## TMTC4 Dolichyl-phosphate-mannose--protein mannosyltransferase, Gallus gallus

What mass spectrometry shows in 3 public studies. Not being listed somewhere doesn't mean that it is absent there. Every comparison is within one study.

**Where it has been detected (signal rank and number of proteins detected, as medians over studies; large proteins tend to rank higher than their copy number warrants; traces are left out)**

* midbrain [rank 3300 of 5800 (1 study)]

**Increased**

* chondrogenic micromass cultures from chicken embryonic limb bud chondroprogenitor cells | day 6 vs day 1 of chondrogenic culture | 1.6x (n=3)

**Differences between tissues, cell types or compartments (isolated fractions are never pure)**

* Gallus gallus embryo cells | migrasomes (collagen) vs cell body | 3.1x higher (n=3)